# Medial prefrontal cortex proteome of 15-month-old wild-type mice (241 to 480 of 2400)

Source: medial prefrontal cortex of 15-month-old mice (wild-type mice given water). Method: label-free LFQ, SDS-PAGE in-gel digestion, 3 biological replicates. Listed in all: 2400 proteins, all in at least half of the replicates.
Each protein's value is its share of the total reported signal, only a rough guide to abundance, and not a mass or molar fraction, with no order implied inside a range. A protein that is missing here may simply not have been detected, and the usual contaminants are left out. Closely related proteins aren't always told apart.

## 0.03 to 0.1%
symbol	protein
2900026A02Rik	RIKEN cDNA 2900026A02 gene
Aak1	AP2-associated protein kinase 1
Aars1	Alanine--tRNA ligase, cytoplasmic
Acat1	Acetyl-CoA acetyltransferase, mitochondrial
Acot7	Cytosolic acyl coenzyme A thioester hydrolase
Actn4	Alpha-actinin-4
Actr2	Actin-related protein 2
Actr3	Actin-related protein 3
Add2	Beta-adducin
Agl	Glycogen debranching enzyme
Ahcyl1	S-adenosylhomocysteine hydrolase-like protein 1
Ak1	Adenylate kinase isoenzyme 1
Akap5	A-kinase anchor protein 5
Aldh2	Aldehyde dehydrogenase, mitochondrial
Aldh5a1	Succinate-semialdehyde dehydrogenase, mitochondrial
Anxa5	Annexin A5
Ap2s1	AP-2 complex subunit sigma
Ap3b2	AP-3 complex subunit beta-2
Ap3d1	AP-3 complex subunit delta-1
Arhgap1	Rho GTPase-activating protein 1
Arpc1a	Actin-related protein 2/3 complex subunit 1A
Arpc3	Actin-related protein 2/3 complex subunit 3
Atl1	Atlastin-1
Atp1b2	Sodium/potassium-transporting ATPase subunit beta-2
Atp2b3	Calcium-transporting ATPase
Atp5pd	ATP synthase peripheral stalk subunit d, mitochondrial
Atp6v0d1	V-type proton ATPase subunit d 1
Atp6v1c1	V-type proton ATPase subunit C 1
Atp6v1d	V-type proton ATPase subunit D
Atp8a1	Phospholipid-transporting ATPase IA
Baiap2	BAR/IMD domain-containing adapter protein 2
Bin1	Myc box-dependent-interacting protein 1
Ca2	Carbonic anhydrase 2
Cacna2d1	Cacna2d1 protein
Cadm2	Cell adhesion molecule 2
Calr	Calreticulin
Cap2	Adenylyl cyclase-associated protein 2
Capzb	F-actin-capping protein subunit beta
Cbr1	Carbonyl reductase [NADPH] 1
Cct2	T-complex protein 1 subunit beta
Cct3	T-complex protein 1 subunit gamma
Cct4	T-complex protein 1 subunit delta
Cct5	T-complex protein 1 subunit epsilon
Cct6a	T-complex protein 1 subunit zeta
Cct7	T-complex protein 1 subunit eta
Cct8	T-complex protein 1 subunit theta
Cd81	CD81 antigen
Cdc42	Cell division control protein 42 homolog
Cend1	Cell cycle exit and neuronal differentiation protein 1
Cnrip1	CB1 cannabinoid receptor-interacting protein 1
Cntnap1	Contactin-associated protein 1
Coro1c	Coronin-1C
Cox6c	Cytochrome c oxidase subunit 6C
Crym	Ketimine reductase mu-crystallin
Ctnnb1	Catenin beta-1
Ctsb	Cathepsin B
Dbn1	Drebrin
Ddah1	N(G),N(G)-dimethylarginine dimethylaminohydrolase 1
Ddb1	DNA damage-binding protein 1
Dhx9	ATP-dependent RNA helicase A
Dlg2	Disks large homolog 2
Dlg4	Disks large homolog 4
Dnajc5	DnaJ homolog subfamily C member 5
Dpp10	Inactive dipeptidyl peptidase 10
Dpysl4	Dihydropyrimidinase-related protein 4
Dpysl5	Dihydropyrimidinase-related protein 5
Dstn	Destrin
Dync1li1	Cytoplasmic dynein 1 light intermediate chain 1
Eef1g	Elongation factor 1-gamma
Efhd2	EF-hand domain-containing protein D2
Ehd3	EH domain-containing protein 3
Eif4a2	Eukaryotic initiation factor 4A-II
Epb41l1	Band 4.1-like protein 1
Etfa	Electron transfer flavoprotein subunit alpha, mitochondrial
Fh	Fumarate hydratase, mitochondrial
Flna	Filamin-A
Fth1	Ferritin heavy chain
Gatd3	Glutamine amidotransferase-like class 1 domain-containing protein 3, mitochondrial
Gfap	Glial fibrillary acidic protein
Glo1	Lactoylglutathione lyase
Gnaq	Guanine nucleotide-binding protein G(q) subunit alpha
Gpd2	Glycerol-3-phosphate dehydrogenase, mitochondrial
Gpm6b	Neuronal membrane glycoprotein M6-b
Gprin1	G protein-regulated inducer of neurite outgrowth 1
Gria3	Glutamate receptor 3
Grm2	Metabotropic glutamate receptor 2
Grm3	Metabotropic glutamate receptor 3
Gstm5	Glutathione S-transferase Mu 5
Hnrnpa2b1	Heterogeneous nuclear ribonucleoproteins A2/B1
Hnrnpa3	Heterogeneous nuclear ribonucleoprotein A3
Hnrnpu	Heterogeneous nuclear ribonucleoprotein U
Hpca	Neuron-specific calcium-binding protein hippocalcin
Hsp90b1	Endoplasmin
Hspa12a	Heat shock 70 kDa protein 12A
Hspa5	Endoplasmic reticulum chaperone BiP
Hspa9	Stress-70 protein, mitochondrial
Hsph1	Heat shock protein 105 kDa
Hyou1	Hypoxia up-regulated protein 1
Icam5	Intercellular adhesion molecule 5
Idh3g	Isocitrate dehydrogenase [NAD] subunit gamma 1, mitochondrial
Ina	Alpha-internexin
Ipo5	Importin-5
Itpr1	Inositol 1,4,5-trisphosphate-gated calcium channel ITPR1
Kif21a	Kinesin-like protein KIF21A
Kpnb1	Importin subunit beta-1
Lgi1	Leucine-rich glioma-inactivated protein 1
Lrp1	Prolow-density lipoprotein receptor-related protein 1
Lrpprc	Leucine-rich PPR motif-containing protein, mitochondrial
Lsamp	Limbic system-associated membrane protein
Macf1	Microtubule-actin cross-linking factor 1, isoforms 1/2/3/4
Map2k1	Dual specificity mitogen-activated protein kinase kinase 1
Mapk1	Mitogen-activated protein kinase 1
Mapre3	Microtubule-associated protein RP/EB family member 3
Mpp2	MAGUK p55 subfamily member 2
Mtnd5	NADH-ubiquinone oxidoreductase chain 5
Myh11	Myosin-11
Myh9	Myosin-9
Myo18a	Unconventional myosin-XVIIIa
Nbea	Neurobeachin
Ncam2	Neural cell adhesion molecule 2
Ndrg2	Protein NDRG2
Ndufa10	NADH dehydrogenase [ubiquinone] 1 alpha subcomplex subunit 10, mitochondrial
Ndufa13	NADH dehydrogenase [ubiquinone] 1 alpha subcomplex subunit 13
Ndufa4	Cytochrome c oxidase subunit NDUFA4
Ndufa9	NADH dehydrogenase [ubiquinone] 1 alpha subcomplex subunit 9, mitochondrial
Ndufb4	NADH dehydrogenase [ubiquinone] 1 beta subcomplex subunit 4
Ndufs2	NADH dehydrogenase [ubiquinone] iron-sulfur protein 2, mitochondrial
Ndufs3	NADH dehydrogenase [ubiquinone] iron-sulfur protein 3, mitochondrial
Ndufv1	NADH dehydrogenase [ubiquinone] flavoprotein 1, mitochondrial
Nefm	Neurofilament medium polypeptide
Nipsnap1	Protein NipSnap homolog 1
Npepps	Puromycin-sensitive aminopeptidase
Ntm	Neurotrimin
Ogdhl	2-oxoglutarate dehydrogenase-like, mitochondrial
Opa1	Dynamin-like GTPase OPA1, mitochondrial
Opcml	Opioid binding protein/cell adhesion molecule-like
Otub1	Ubiquitin thioesterase OTUB1
Pde2a	cGMP-dependent 3',5'-cyclic phosphodiesterase
Pdxk	Pyridoxal kinase
Pdxp	Chronophin
Pfn1	Profilin-1
Pgm1	Phosphoglucomutase-1
Pgm2l1	Glucose 1,6-bisphosphate synthase
Phb2	Prohibitin-2
Phf24	PHD finger protein 24
Pi4ka	Phosphatidylinositol 4-kinase alpha
Pitpna	Phosphatidylinositol transfer protein alpha isoform
Ppp1ca	Serine/threonine-protein phosphatase PP1-alpha catalytic subunit
Prkacb	cAMP-dependent protein kinase catalytic subunit beta
Prkar2b	cAMP-dependent protein kinase type II-beta regulatory subunit
Prkcb	Protein kinase C beta type
Prkcg	Protein kinase C gamma type
Prrt2	Proline-rich transmembrane protein 2
Psd3	PH and SEC7 domain-containing protein 3
Ptprz1	Receptor-type tyrosine-protein phosphatase zeta
Pura	Transcriptional activator protein Pur-alpha
Rab10	Ras-related protein Rab-10
Rab11b/Rab11a	Ras-related protein Rab-11B
Rab14	Ras-related protein Rab-14
Rab1a	Ras-related protein Rab-1A
Rab2a	Ras-related protein Rab-2A
Rab6a	Ras-related protein Rab-6A
Rab7a	Ras-related protein Rab-7a
Rac1	Ras-related C3 botulinum toxin substrate 1
Ran	GTP-binding nuclear protein Ran
Rgs7	Regulator of G protein signaling 7
Rhoa	Transforming protein RhoA
Rock2	Rho-associated protein kinase 2
Ryr2	Ryanodine receptor 2
Sars1	Serine--tRNA ligase, cytoplasmic
Scn2a	Sodium channel protein type 2 subunit alpha
Sdhb	Succinate dehydrogenase [ubiquinone] iron-sulfur subunit, mitochondrial
Septin11	Septin-11
Septin3	Neuronal-specific septin-3
Septin8	Septin-8
Sgip1	SH3-containing GRB2-like protein 3-interacting protein 1
Sh3glb2	Endophilin-B2
Shank2	SH3 and multiple ankyrin repeat domains protein 2
Sirpa	Tyrosine-protein phosphatase non-receptor type substrate 1
Slc17a6	Vesicular glutamate transporter 2
Slc25a11	Mitochondrial 2-oxoglutarate/malate carrier protein
Slc2a3	Solute carrier family 2, facilitated glucose transporter member 3
Slc3a2	Amino acid transporter heavy chain SLC3A2
Slc4a4	Anion exchange protein
Slc6a1	Sodium- and chloride-dependent GABA transporter 1
Slc8a1	Sodium/calcium exchanger 1
Sncb	Beta-synuclein
Sod1	Superoxide dismutase [Cu-Zn]
Srcin1	SRC kinase signaling inhibitor 1
Stip1	Stress-induced-phosphoprotein 1
Stmn1	Stathmin
Sucla2	Succinate--CoA ligase [ADP-forming] subunit beta, mitochondrial
Suclg1	Succinate--CoA ligase [ADP/GDP-forming] subunit alpha, mitochondrial
Syngr1	Synaptogyrin-1
Syngr3	Synaptogyrin-3
Tagln3	Transgelin-3
Tcp1	T-complex protein 1 subunit alpha
Tpm3	Tpm3 protein
Tpp2	Tripeptidyl-peptidase 2
Tufm	Elongation factor Tu, mitochondrial
Ube2n	Ubiquitin-conjugating enzyme E2 N
Uqcrfs1	Cytochrome b-c1 complex subunit Rieske, mitochondrial
Usp9x	Ubiquitin carboxyl-terminal hydrolase 9X
Vapa	Vesicle-associated membrane protein-associated protein A
Vdac3	Non-selective voltage-gated ion channel VDAC3
Vim	Vimentin
Vps35	Vacuolar protein sorting-associated protein 35

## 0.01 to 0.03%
gene	protein
Aldh1l1	Cytosolic 10-formyltetrahydrofolate dehydrogenase
Aldh6a1	Methylmalonate-semialdehyde/malonate-semialdehyde dehydrogenase [acylating], mitochondrial
Aldh7a1	Alpha-aminoadipic semialdehyde dehydrogenase
Arpc5l	Actin-related protein 2/3 complex subunit 5-like protein
Atp5mf	ATP synthase F(0) complex subunit f, mitochondrial
Canx	Calnexin
Capza2	F-actin-capping protein subunit alpha-2
Cisd1	CDGSH iron-sulfur domain-containing protein 1
Csrp1	Cysteine and glycine-rich protein 1
Ctbp1	C-terminal-binding protein 1
Dpp6	A-type potassium channel modulatory protein DPP6
Dpysl3	Dihydropyrimidinase-related protein 3
Glod4	Glyoxalase domain-containing protein 4
Hnrnpl	RRM domain-containing protein
Huwe1	E3 ubiquitin-protein ligase HUWE1
Iqsec2	IQ motif and SEC7 domain-containing protein 2
Map1lc3a	Microtubule-associated protein 1 light chain 3 alpha
Mtch2	Mitochondrial carrier homolog 2
Mtco1	Cytochrome c oxidase subunit 1
P4hb	Protein disulfide-isomerase
Pak1	Serine/threonine-protein kinase PAK 1
Pfn2	Profilin-2
Phyhip	Phytanoyl-CoA hydroxylase-interacting protein
Ppfia3	Liprin-alpha-3
Ppp2ca	Serine/threonine-protein phosphatase 2A catalytic subunit alpha isoform
Ppp2r2a	Serine/threonine-protein phosphatase 2A 55 kDa regulatory subunit B alpha isoform
Relch	RAB11-binding protein RELCH
Sbf1	Myotubularin-related protein 5
Synpo	Synaptopodin
Tomm70	Mitochondrial import receptor subunit TOM70
Ube2v2	Ubiquitin-conjugating enzyme E2 variant 2
Vars1	Valine--tRNA ligase
Vcl	Vinculin